**Ser-Met**

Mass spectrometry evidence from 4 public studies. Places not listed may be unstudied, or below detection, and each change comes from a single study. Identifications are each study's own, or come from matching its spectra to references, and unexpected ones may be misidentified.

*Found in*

- cultured cells (Eggerthella lenta) — 1 study
- cultured cells (Fusobacterium nucleatum) — 1 study
- jejunum lumen (Homo sapiens) — 1 study
- intestinal lumen (Homo sapiens) — 1 study
- stool (Homo sapiens) — 1 study
- large intestine contents (Mus musculus) — 1 study
- large intestine contents (Mus musculus with Eggerthella lenta) — 1 study
- small intestine contents (Mus musculus) — 1 study
- small intestine contents (Mus musculus with Eggerthella lenta) — 1 study

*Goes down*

- 48 h vs 6 h of growth in CHG-R medium [anaerobic liquid cultures of Eggerthella lenta (cells and medium)]: 1.5× (n=3)